**Fatty acids, bile acids and eicosanoids in cecal contents of chow-fed C57BL/6J mice**

C57BL/6J mice on standard chow were fasted for two hours before their cecal contents were collected. A targeted reversed-phase LC-MS assay in negative ion mode measured free fatty acids, bile acids and lipid mediators. The cecum holds a dense bacterial community, so many bile acids there have been deconjugated and modified by microbes.

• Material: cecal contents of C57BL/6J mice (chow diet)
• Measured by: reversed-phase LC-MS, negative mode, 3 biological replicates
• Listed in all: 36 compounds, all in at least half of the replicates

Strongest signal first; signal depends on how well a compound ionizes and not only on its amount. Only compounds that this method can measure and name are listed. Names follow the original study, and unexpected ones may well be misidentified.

Compound,Seen in
Oleic acid,3/3
Linoleic acid,3/3
Stearic acid,3/3
Palmitic acid,3/3
Palmitoleic acid,3/3
DHA,3/3
gamma-Linolenic acid,3/3
Deoxycholic acid,3/3
Arachidonic acid,3/3
EPA,3/3
Myristic acid,3/3
Dihomo-gamma-linolenic acid,3/3
Docosapentaenoic acid,3/3
beta-Muricholic acid,3/3
Adrenic acid,3/3
alpha-Muricholic acid,3/3
Lithocholic acid,3/3
Tauro-beta-muricholic acid,3/3
Cholic acid,3/3
Myristoleic acid,3/3
Taurocholic acid,3/3
Taurodeoxycholic acid,3/3
Taurohyodeoxycholic acid or Tauroursodeoxycholic acid,3/3
Chenodeoxycholic acid,3/3
Taurochenodeoxycholic acid,3/3
LXA4,2/3
PGD2,2/3
5-HETE,3/3
12(S)-HETE,3/3
15(S)-HETE,3/3
Taurolithocholic acid,3/3
LTB4,2/3
9-HETE,3/3
11-HETE,3/3
PGE1,2/3
S1P,2/3

Oleic, linoleic, stearic and palmitic acid dominate. Among bile acids, unconjugated and secondary forms lead, with deoxycholic acid first and beta-muricholic acid next. Taurine-conjugated forms rank far lower.